## Chlamydomonas reinhardtii CHLRE_15g639750v5 (RAP domain-containing protein)

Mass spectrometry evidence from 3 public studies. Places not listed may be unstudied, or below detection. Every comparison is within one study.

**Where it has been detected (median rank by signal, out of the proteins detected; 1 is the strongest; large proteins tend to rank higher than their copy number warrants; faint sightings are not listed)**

- cultured cells — no. 4900 of 9200 (2 studies, 4800 to 5000)

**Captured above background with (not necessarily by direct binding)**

- HA-tagged uL5 pull-down (chloramphenicol) vs untagged control pull-down, in anti-HA pull-downs from Chlamydomonas reinhardtii cells: 11× (n=3)
- HA-tagged uS3 pull-down (chloramphenicol) vs wild-type untagged control pull-down, in anti-HA pull-downs from Chlamydomonas reinhardtii cells: quantified only in uS3 chloramphenicol (n=3)